tpx1 Peroxiredoxin tpx1, Schizosaccharomyces pombe

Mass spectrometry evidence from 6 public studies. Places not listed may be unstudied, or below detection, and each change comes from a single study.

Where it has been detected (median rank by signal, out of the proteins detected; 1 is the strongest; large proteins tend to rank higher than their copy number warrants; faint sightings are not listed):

- cultured cells [#66 of 1800 (4 studies, 36 to 87)]

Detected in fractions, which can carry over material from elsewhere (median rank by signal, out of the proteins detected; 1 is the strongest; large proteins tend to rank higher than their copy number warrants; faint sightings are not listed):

- cultured cells, culture medium [#150 of 2800 (1 study)]

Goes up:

- thiamine (5 h, slp1 repression) vs 0 h [fission yeast p41-nmt1:slp1 cells grown in EMM]: 1.5× (n=4)
- thiamine (6 h, slp1 repression) vs 0 h [fission yeast p41-nmt1:slp1 cells grown in EMM]: 1.7× (n=4)
- phosphate-free medium for 4 h vs before starvation [Schizosaccharomyces pombe whole-cell lysates]: 1.3×
- phosphate-free medium for 8 h vs before starvation [Schizosaccharomyces pombe whole-cell lysates]: 1.8×
- phosphate-free medium for 12 h vs before starvation [Schizosaccharomyces pombe whole-cell lysates]: 1.9×
- phosphate-free medium for 24 h vs before starvation [Schizosaccharomyces pombe whole-cell lysates]: 1.8×
- phosphate starvation for 12 h vs phosphate-replete medium [culture medium of Schizosaccharomyces pombe cells grown in defined synthetic medium for 12 h]: 4.8× (n=3)